Proteins of Sprague-Dawley rat liver from young and older grafts, cold-stored or machine-perfused (rows 1–335 of 1007)

Livers were taken from male Sprague-Dawley rats aged 3 or 12 months. They were either kept on ice as static cold storage or perfused for 6 hours at body temperature in an ex vivo normothermic machine perfusion system, which is used clinically to assess donor livers before transplantation. Liver tissue was digested and analysed by label-free LC-MS/MS, and the conditions are combined here.

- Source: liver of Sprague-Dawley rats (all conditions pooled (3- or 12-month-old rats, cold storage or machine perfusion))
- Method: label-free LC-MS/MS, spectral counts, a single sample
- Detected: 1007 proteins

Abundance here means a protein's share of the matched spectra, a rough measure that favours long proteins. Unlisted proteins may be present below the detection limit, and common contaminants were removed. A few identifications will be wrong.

Carbamoyl-phosphate synthase [ammonia], mitochondrial (Cps1): 2.2%; Argininosuccinate synthase (Ass1): 0.87%; Fatty acid synthase (Fasn): 0.66%; Fumarylacetoacetase (Fah): 0.66%; 60 kDa heat shock protein, mitochondrial (Hspd1): 0.65%; ATP synthase F(1) complex catalytic subunit beta, mitochondrial (Atp5f1b): 0.62%; Betaine--homocysteine S-methyltransferase 1 (Bhmt): 0.6%; Catalase (Cat): 0.57%; Myosin-9 (Myh9): 0.55%; Cytosolic 10-formyltetrahydrofolate dehydrogenase (Aldh1l1): 0.55%; Fructose-bisphosphate aldolase B (Aldob): 0.54%; Actin, cytoplasmic 2 (Actg1): 0.53%; ATP synthase F(1) complex subunit alpha, mitochondrial (Atp5f1a): 0.51%; Glutathione S-transferase Mu 1 (Gstm1): 0.51%; Carbonic anhydrase 3 (Ca3): 0.49%; Heat shock cognate 71 kDa protein (Hspa8): 0.49%.
Hydroxymethylglutaryl-CoA synthase, mitochondrial (Hmgcs2): 0.48%; Keratin, type II cytoskeletal 8 (Krt8): 0.45%; Glycogen phosphorylase, liver form (Pygl): 0.44%; Pyruvate carboxylase, mitochondrial (Pc): 0.44%; Keratin, type I cytoskeletal 18 (Krt18): 0.43%; Glutamate dehydrogenase 1, mitochondrial (Glud1): 0.42%; Endoplasmic reticulum chaperone BiP (Hspa5): 0.42%; Cytochrome P450 2D26 (Cyp2d26): 0.41%; Dimethylglycine dehydrogenase, mitochondrial (Dmgdh): 0.4%; Ornithine transcarbamylase, mitochondrial (Otc): 0.4%; Methylmalonate-semialdehyde/malonate-semialdehyde dehydrogenase [acylating], mitochondrial (Aldh6a1): 0.38%; Endoplasmin (Hsp90b1): 0.38%; Glutathione S-transferase Mu 2 (Gstm2): 0.37%; UDP-glucuronosyltransferase 2B17 (Ugt2b17): 0.37%; Pyruvate kinase PKLR (Pklr): 0.36%; Alpha-enolase (Eno1): 0.36%.
Transketolase (Tkt): 0.36%; Glutathione S-transferase alpha-3 (Gsta3): 0.36%; Delta-1-pyrroline-5-carboxylate dehydrogenase, mitochondrial (Aldh4a1): 0.36%; Elongation factor 1-alpha 1 (Eef1a1): 0.36%; Clathrin heavy chain 1 (Cltc): 0.36%; Aldehyde dehydrogenase, mitochondrial (Aldh2): 0.35%; Fructose-1,6-bisphosphatase 1 (Fbp1): 0.35%; Heat shock protein HSP 90-beta (Hsp90ab1): 0.34%; Carboxylesterase 1D (Ces1d): 0.34%; Triokinase/FMN cyclase (Tkfc): 0.34%; ATP-citrate synthase (Acly): 0.33%; Protein disulfide-isomerase (P4hb): 0.32%; Bile acid-CoA:amino acid N-acyltransferase (Baat): 0.32%; 3-ketoacyl-CoA thiolase, mitochondrial (Acaa2): 0.32%; L-lactate dehydrogenase A chain (Ldha): 0.3%; Trifunctional enzyme subunit alpha, mitochondrial (Hadha): 0.29%.
IQ motif containing GTPase activating protein 2 (Iqgap2): 0.29%; Glyceraldehyde-3-phosphate dehydrogenase (Gapdh): 0.28%; Alpha-aminoadipic semialdehyde dehydrogenase (Aldh7a1): 0.27%; Glutathione S-transferase alpha-2 (Gsta2): 0.27%; Protein disulfide-isomerase A3 (Pdia3): 0.27%; Epoxide hydrolase 1 (Ephx1): 0.27%; Staphylococcal nuclease domain-containing protein 1 (Snd1): 0.27%; Stress-70 protein, mitochondrial (Hspa9): 0.27%; 4-trimethylaminobutyraldehyde dehydrogenase (Aldh9a1): 0.27%; Non-selective voltage-gated ion channel VDAC1 (Vdac1): 0.27%; Long-chain-fatty-acid--CoA ligase 1 (Acsl1): 0.27%; Cytoplasmic aconitate hydratase (Aco1): 0.27%; Arginase-1 (Arg1): 0.27%; Transitional endoplasmic reticulum ATPase (Vcp): 0.26%; Phenylalanine-4-hydroxylase (Pah): 0.26%; Aspartate aminotransferase, mitochondrial (Got2): 0.26%.
Beta-ureidopropionase (Upb1): 0.26%; 1,4-alpha-glucan branching enzyme (Gbe1): 0.26%; Glycogen debranching enzyme (Agl): 0.26%; 3-hydroxyacyl-CoA dehydrogenase type-2 (Hsd17b10): 0.26%; Phosphoglycerate kinase 1 (Pgk1): 0.25%; Hydroxyacyl-coenzyme A dehydrogenase, mitochondrial (Hadh): 0.25%; Tubulin alpha-1C chain (Tuba1c): 0.25%; Hemoglobin subunit alpha-1/2 (Hba1): 0.25%; Adenosylhomocysteinase (Ahcy): 0.25%; Peroxisomal bifunctional enzyme (Ehhadh): 0.24%; Electrogenic aspartate/glutamate antiporter SLC25A13, mitochondrial (Slc25a13): 0.24%; Fatty acid-binding protein, liver (Fabp1): 0.24%; Aldo-keto reductase family 1 member D1 (Akr1d1): 0.24%; Sulfotransferase 1A1 (Sult1a1): 0.24%; Filamin B (Flnb): 0.23%; Methanethiol oxidase (Selenbp1): 0.23%.
Cytochrome P450 2C13, male-specific (Cyp2c13): 0.23%; Omega-amidase NIT2 (Nit2): 0.23%; Electron transfer flavoprotein subunit alpha, mitochondrial (Etfa): 0.23%; Alcohol dehydrogenase 1 (Adh1): 0.23%; 2-oxoadipate dehydrogenase complex component E1 (Dhtkd1): 0.23%; UTP--glucose-1-phosphate uridylyltransferase (Ugp2): 0.23%; Phosphoglucomutase-1 (Pgm1): 0.22%; Cytochrome P450 2C11 (Cyp2c11): 0.22%; Fumarate hydratase, mitochondrial (Fh): 0.22%; Cytosol aminopeptidase (Lap3): 0.22%; Calreticulin (Calr): 0.22%; Glycerol-3-phosphate dehydrogenase [NAD(+)], cytoplasmic (Gpd1): 0.22%; Sarcosine dehydrogenase, mitochondrial (Sardh): 0.22%; Uricase (Uox): 0.22%; Tubulin beta-5 chain (Tubb5): 0.22%; Dolichyl-diphosphooligosaccharide--protein glycosyltransferase subunit 2 (Rpn2): 0.22%.
Spectrin alpha chain, non-erythrocytic 1 (Sptan1): 0.22%; Isocitrate dehydrogenase [NADP] cytoplasmic (Idh1): 0.22%; S-adenosylmethionine synthase isoform type-1 (Mat1a): 0.22%; Regucalcin (Rgn): 0.22%; Alpha-actinin-4 (Actn4): 0.22%; Spectrin beta chain (Sptbn1): 0.22%; Long-chain specific acyl-CoA dehydrogenase, mitochondrial (Acadl): 0.22%; Urocanate hydratase (Uroc1): 0.21%; Peroxiredoxin-6 (Prdx6): 0.2%; Ubiquitin-like modifier-activating enzyme 1 (Uba1): 0.2%; Nipsnap homolog 1 (Nipsnap1): 0.2%; Glycine N-methyltransferase (Gnmt): 0.2%; 3-ketoacyl-CoA thiolase A, peroxisomal (Acaa1a): 0.2%; Catechol O-methyltransferase (Comt): 0.2%; Glycine cleavage system P protein (Gldc): 0.2%; Protein-glutamine gamma-glutamyltransferase 2 (Tgm2): 0.2%.
Enoyl-CoA hydratase, mitochondrial (Echs1): 0.19%; Plectin (Plec): 0.19%; Dihydrolipoyl dehydrogenase, mitochondrial (Dld): 0.19%; Enoyl-CoA delta isomerase 1, mitochondrial (Eci1): 0.19%; Acetyl-CoA acetyltransferase, mitochondrial (Acat1): 0.19%; NADPH-dependent 3-keto-steroid reductase Hsd3b5 (Hsd3b5): 0.19%; Hemoglobin subunit beta-1 (Hbb): 0.19%; Carboxylesterase 1E (Ces1e): 0.19%; D-beta-hydroxybutyrate dehydrogenase, mitochondrial (Bdh1): 0.19%; 2-aminomuconic semialdehyde dehydrogenase (Aldh8a1): 0.19%; Alpha-1-inhibitor 3 (A1i3): 0.18%; Peroxisomal acyl-coenzyme A oxidase 1 (Acox1): 0.18%; RNA helicase (Eif4a1): 0.18%; 2-iminobutanoate/2-iminopropanoate deaminase (Rida): 0.18%; T-complex protein 1 subunit beta (Cct2): 0.18%; Prohibitin-2 (Phb2): 0.18%.
Liver carboxylesterase 1F (Ces1f): 0.18%; 3-alpha-hydroxysteroid dehydrogenase (Akr1c9): 0.18%; Alpha-1-macroglobulin (A1m): 0.18%; Sterol carrier protein 2 (Scp2): 0.18%; Very long-chain specific acyl-CoA dehydrogenase, mitochondrial (Acadvl): 0.18%; 10-formyltetrahydrofolate dehydrogenase (Aldh1l2): 0.18%; medium-chain acyl-CoA ligase (Acsm1): 0.18%; Long-chain fatty acid transport protein 5 (Slc27a5): 0.17%; Annexin (rCG_33456): 0.17%; NADPH--cytochrome P450 reductase (Por): 0.17%; Medium-chain specific acyl-CoA dehydrogenase, mitochondrial (Acadm): 0.17%; Aldehyde dehydrogenase family 3 member A2 (Aldh3a2): 0.17%; Microsomal triglyceride transfer protein large subunit (Mttp): 0.17%; Complement C3 (C3): 0.17%; Ribosome-binding protein 1 (Rrbp1): 0.17%; Aldehyde dehydrogenase 1A1 (Aldh1a1): 0.17%.
4-hydroxyphenylpyruvate dioxygenase (Hpd): 0.17%; Trifunctional enzyme subunit beta, mitochondrial (Hadhb): 0.17%; Adenosine kinase (Adk): 0.17%; Prohibitin 1 (Phb1): 0.17%; Purine nucleoside phosphorylase (Pnp): 0.17%; Heterogeneous nuclear ribonucleoprotein K (Hnrnpk): 0.17%; Phosphatidylethanolamine-binding protein 1 (Pebp1): 0.17%; Peroxisomal trans-2-enoyl-CoA reductase (Pecr): 0.17%; glutathione transferase (Gstt3): 0.17%; C-1-tetrahydrofolate synthase, cytoplasmic (Mthfd1): 0.17%; Vigilin (Hdlbp): 0.17%; Argininosuccinate lyase (Asl): 0.17%; Cysteine sulfinic acid decarboxylase (Csad): 0.17%; Acetyl-CoA carboxylase 1 (Acaca): 0.17%; Peroxisomal multifunctional enzyme type 2 (Hsd17b4): 0.17%; Peroxisomal acyl-coenzyme A oxidase 2 (Acox2): 0.17%.
Protein disulfide-isomerase A4 (Pdia4): 0.17%; Nucleoside diphosphate kinase B (Nme2): 0.16%; UDP-glucuronosyltransferase 2B2 (Ugt2b): 0.16%; ATP synthase peripheral stalk subunit d, mitochondrial (Atp5pd): 0.16%; Sorbitol dehydrogenase (Sord): 0.16%; Fibronectin (Fn1): 0.16%; proton-translocating NAD(P)(+) transhydrogenase (Nnt): 0.16%; Protein disulfide-isomerase A6 (Pdia6): 0.16%; Peroxiredoxin-1 (Prdx1): 0.16%; Cystathionine gamma-lyase (Cth): 0.15%; Estradiol 17-beta-dehydrogenase 2 (Hsd17b2): 0.15%; Dihydropyrimidinase (Dpys): 0.15%; Aspartate aminotransferase, cytoplasmic (Got1): 0.15%; Malate dehydrogenase, cytoplasmic (Mdh1): 0.15%; Formimidoyltransferase-cyclodeaminase (Ftcd): 0.15%; Glucose-6-phosphate isomerase (Gpi): 0.15%.
Xylulose kinase (Xylb): 0.15%; Isovaleryl-CoA dehydrogenase, mitochondrial (Ivd): 0.15%; Choline dehydrogenase, mitochondrial (Chdh): 0.15%; Cytochrome P450 2A1 (Cyp2a1): 0.15%; Heterogeneous nuclear ribonucleoproteins A2/B1 (Hnrnpa2b1): 0.15%; NADH-cytochrome b5 reductase 3 (Cyb5r3): 0.15%; Glutathione peroxidase 1 (Gpx1): 0.15%; Enoyl-CoA delta isomerase 2 (Eci2): 0.15%; Dolichyl-diphosphooligosaccharide--protein glycosyltransferase subunit 1 (Rpn1): 0.15%; Alpha-aminoadipic semialdehyde synthase, mitochondrial (Aass): 0.15%; Electron transfer flavoprotein-ubiquinone oxidoreductase, mitochondrial (Etfdh): 0.15%; Maleylacetoacetate isomerase (Gstz1): 0.14%; 3-hydroxyisobutyrate dehydrogenase, mitochondrial (Hibadh): 0.14%; Succinate dehydrogenase [ubiquinone] flavoprotein subunit, mitochondrial (Sdha): 0.14%; StAR-related lipid transfer domain containing 10 (Stard10): 0.14%; Dihydropteridine reductase (Qdpr): 0.14%.
Histone H2B type 1 (Q00715): 0.14%; Malate dehydrogenase, mitochondrial (Mdh2): 0.14%; Apoptosis-inducing factor 1, mitochondrial (Aifm1): 0.14%; 2,4-dienoyl-CoA reductase [(3E)-enoyl-CoA-producing], mitochondrial (Decr1): 0.14%; 2-oxoglutarate dehydrogenase complex component E1 (Ogdh): 0.14%; Elongation factor 2 (Eef2): 0.14%; Short-chain specific acyl-CoA dehydrogenase, mitochondrial (Acads): 0.14%; 3-hydroxyanthranilate 3,4-dioxygenase (Haao): 0.14%; Sulfotransferase 1B1 (Sult1b1): 0.13%; Ketohexokinase (Khk): 0.13%; Kynurenine/alpha-aminoadipate aminotransferase, mitochondrial (Aadat): 0.13%; 2-Hydroxyacid oxidase 1 (Hao1): 0.13%; Cytochrome P450 2C70 (Cyp2c70): 0.13%; Sulfite oxidase, mitochondrial (Suox): 0.13%; Farnesyl pyrophosphate synthase (Fdps): 0.13%; Serine protease inhibitor A3N (Serpina3n): 0.12%.
Superoxide dismutase [Cu-Zn] (Sod1): 0.12%; ATP synthase peripheral stalk subunit OSCP, mitochondrial (Atp5po): 0.12%; Adenylate kinase 2, mitochondrial (Ak2): 0.12%; Destrin (Dstn): 0.12%; Cytochrome c, somatic (Cycs): 0.12%; Methylcrotonoyl-CoA carboxylase beta chain, mitochondrial (Mccc2): 0.12%; 4-aminobutyrate aminotransferase, mitochondrial (Abat): 0.12%; 4-hydroxy-2-oxoglutarate aldolase, mitochondrial (Hoga1): 0.12%; Cytochrome P450 2C7 (Cyp2c7): 0.12%; Cytochrome P450 2D10 (Cyp2d10): 0.12%; Calnexin (Canx): 0.12%; Amine oxidase [flavin-containing] B (Maob): 0.12%; Glutaryl-CoA dehydrogenase, mitochondrial (Gcdh): 0.12%; Rab GDP dissociation inhibitor beta (Gdi2): 0.12%; Putative hydroxypyruvate isomerase (Hyi): 0.12%; Plastin-3 (Pls3): 0.12%.
Histidine ammonia-lyase (Hal): 0.12%; 10 kDa heat shock protein, mitochondrial (Hspe1): 0.12%; Serine hydroxymethyltransferase (Shmt2): 0.12%; Delta-aminolevulinic acid dehydratase (Alad): 0.12%; Fibrinogen alpha chain (Fga): 0.12%; Aldo-keto reductase family 1 member A1 (Akr1a1): 0.12%; Alpha-methylacyl-CoA racemase (Amacr): 0.12%; ATP synthase F(1) complex subunit gamma, mitochondrial (Atp5f1c): 0.12%; Parkinson disease protein 7 homolog (Park7): 0.12%; Glutathione S-transferase kappa 1 (Gstk1): 0.12%; Aldehyde oxidase 1 (Aox1): 0.12%; NADH-ubiquinone oxidoreductase 75 kDa subunit, mitochondrial (Ndufs1): 0.12%; ATP synthase peripheral stalk subunit b, mitochondrial (Atp5pb): 0.12%; Prelamin-A/C (Lmna): 0.12%; Fibrinogen beta chain (Fgb): 0.12%; Glucosidase II alpha subunit (Ganab): 0.12%.
Succinate--CoA ligase (Suclg2): 0.12%; Aconitate hydratase, mitochondrial (Aco2): 0.12%; UDP-glucuronosyltransferase 1A1 (Ugt1a1): 0.12%; Ubiquitin carboxyl-terminal hydrolase (Usp5): 0.12%; Heat shock protein HSP 90-alpha (Hsp90aa1): 0.12%; Sulfotransferase (Sult1c3): 0.12%; Serine beta-lactamase-like protein LACTB, mitochondrial (Lactb): 0.12%; Calmodulin-1 (Calm1): 0.12%; Cytochrome b-c1 complex subunit 2, mitochondrial (Uqcrc2): 0.12%; Small ribosomal subunit protein uS2 (Rpsa): 0.12%; ADP/ATP translocase 2 (Slc25a5): 0.12%; 14-3-3 protein zeta/delta (Ywhaz): 0.11%; Thiosulfate sulfurtransferase (Tst): 0.11%; Peroxiredoxin-5, mitochondrial (Prdx5): 0.11%; Adenylate kinase 4, mitochondrial (Ak4): 0.11%; Guanine deaminase (Gda): 0.11%.
Fatty-acid amide hydrolase 1 (Faah): 0.11%; Apolipoprotein E (Apoe): 0.11%; Kynurenine formamidase (Afmid): 0.11%; 14-3-3 protein epsilon (Ywhae): 0.11%; T-complex protein 1 subunit alpha (Tcp1): 0.11%; Peroxisomal acyl-coenzyme A oxidase 3 (Acox3): 0.11%; Flavin-containing monooxygenase 3 (Fmo3): 0.11%; Xanthine dehydrogenase/oxidase (Xdh): 0.11%; Carnitine O-palmitoyltransferase 2, mitochondrial (Cpt2): 0.11%; Serotransferrin (Tf): 0.11%; Major urinary protein (P02761): 0.11%; Profilin-1 (Pfn1): 0.11%; Triosephosphate isomerase (Tpi1): 0.11%; 6-phosphogluconate dehydrogenase, decarboxylating (Pgd): 0.11%; Amine oxidase [flavin-containing] A (Maoa): 0.11%; Propionyl-CoA carboxylase beta chain, mitochondrial (Pccb): 0.11%.
NAD kinase 2, mitochondrial (Nadk2): 0.11%; Phosphoglycerate mutase 1 (Pgam1): 0.1%; T-complex protein 1 subunit delta (Cct4): 0.1%; Cytoplasmic dynein 1 heavy chain 1 (Dync1h1): 0.1%; Microsomal glutathione S-transferase 1 (Mgst1): 0.1%; Heterogeneous nuclear ribonucleoprotein A3-like (LOC120096281): 0.1%; T-complex protein 1 subunit eta (Cct7): 0.1%; Major vault protein (Mvp): 0.1%; UDP-glucose 6-dehydrogenase (Ugdh): 0.1%; Nucleolin (Ncl): 0.1%; Sterol 26-hydroxylase, mitochondrial (Cyp27a1): 0.1%; Flavin-containing monooxygenase 1 (Fmo1): 0.1%; Long-chain fatty acid transport protein 2 (Slc27a2): 0.1%; Radixin (Rdx): 0.1%; Talin 1 (Tln1): 0.1%; Cytochrome b-c1 complex subunit 1, mitochondrial (Uqcrc1): 0.1%.
UMP-CMP kinase (Cmpk1): 0.1%; Phenazine biosynthesis-like domain-containing protein (Pbld): 0.1%; Glycerol kinase (Gk): 0.1%; 2-oxoisovalerate dehydrogenase subunit alpha, mitochondrial (Bckdha): 0.1%; Large ribosomal subunit protein uL10 (Rplp0): 0.1%; Retinol dehydrogenase 16 (Rdh16): 0.1%; Alanine aminotransferase 1 (Gpt): 0.1%; Thiol S-methyltransferase TMT1B (Tmt1b): 0.091%; Eukaryotic translation initiation factor 5A-1 (Eif5a): 0.091%; Alpha-tocopherol transfer protein (Ttpa): 0.091%; L-xylulose reductase (Dcxr): 0.091%; Electron transfer flavoprotein subunit beta (Etfb): 0.091%; Hydroxyacid-oxoacid transhydrogenase, mitochondrial (Adhfe1): 0.091%; Enoyl-CoA hydratase domain-containing protein 3, mitochondrial (Echdc3): 0.091%; Polypyrimidine tract-binding protein 1 (Ptbp1): 0.091%; Elongation factor Tu, mitochondrial (Tufm): 0.091%.
Cytochrome P450 4A2 (Cyp4a2): 0.091%; Albumin (Alb): 0.091%; Acyl-CoA-binding protein (Dbi): 0.091%; Atlastin-3 (Atl3): 0.091%; Solute carrier family 25 member 3 (Slc25a3): 0.091%; Heme-binding protein 1 (Hebp1): 0.091%; Superoxide dismutase [Mn], mitochondrial (Sod2): 0.091%; Poly(rC) binding protein 1 (Pcbp1): 0.091%; Dihydrolipoyllysine-residue succinyltransferase component of 2-oxoglutarate dehydrogenase complex, mitochondrial (Dlst): 0.091%; Sodium/potassium-transporting ATPase subunit alpha-1 (Atp1a1): 0.091%; Prostaglandin reductase 1 (Ptgr1): 0.091%; Membrane-associated progesterone receptor component 1 (Pgrmc1): 0.091%; Glycine N-acyltransferase (Glyat): 0.091%; Sideroflexin-1 (Sfxn1): 0.091%; Kynurenine--oxoglutarate transaminase 3 (Kyat3): 0.091%; Glycerate kinase (Glyctk): 0.091%.
Hypoxia up-regulated protein 1 (Hyou1): 0.091%; Apolipoprotein B-100 (Apob): 0.091%; D-dopachrome decarboxylase (Ddt): 0.083%; ADP-ribosylation factor 1 (Arf1): 0.083%; Mannosyl-oligosaccharide glucosidase (Mogs): 0.083%; S-formylglutathione hydrolase (Esd): 0.083%; Prolow-density lipoprotein receptor-related protein 1 (Lrp1): 0.083%; Glycine N-acyltransferase-like protein (Glyatl1): 0.083%; Short/branched chain specific acyl-CoA dehydrogenase, mitochondrial (Acadsb): 0.083%; Large ribosomal subunit protein P2 (Rplp2): 0.083%; Citrate synthase (rCG_42519): 0.083%; Haloacid dehalogenase-like hydrolase domain-containing protein 3 (Hdhd3): 0.083%; Non-muscle caldesmon (Cald1): 0.083%; Atypical kinase COQ8A, mitochondrial (Coq8a): 0.083%; Propionyl-CoA carboxylase alpha chain, mitochondrial (Pcca): 0.083%.

The most abundant proteins include urea cycle enzymes (carbamoyl-phosphate synthase 1, argininosuccinate synthase, ornithine transcarbamylase), along with enzymes of one-carbon and methyl metabolism (Bhmt, Dmgdh, Aldh1l1), glycolysis and gluconeogenesis, and several glutathione S-transferases, which together are a characteristic hepatocyte profile. The hepatocyte keratins 8 and 18 are also prominent. Because abundance here comes from spectral counts, large proteins such as fatty acid synthase and non-muscle myosin-9 may rank higher than their molar amounts would justify.